CHORD, putative (TB927.1.3170), Trypanosoma brucei

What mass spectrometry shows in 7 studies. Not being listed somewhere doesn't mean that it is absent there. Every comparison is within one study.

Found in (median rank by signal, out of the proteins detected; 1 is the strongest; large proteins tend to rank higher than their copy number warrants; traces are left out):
- cultured cells; no. 1200 of 3600 (4 studies, 980 to 2100)
- bloodstream-form parasites (Trypanosoma brucei brucei with Mus musculus); no. 1600 of 5300 (1 study)
- bloodstream form; no. 1400 of 3900 (1 study)

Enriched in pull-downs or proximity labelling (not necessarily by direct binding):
- anti-HA immunoprecipitations from procyclic-form Trypanosoma brucei cells; RH2C-HA pull-down vs wild-type control pull-down: 2.2-fold (n=4)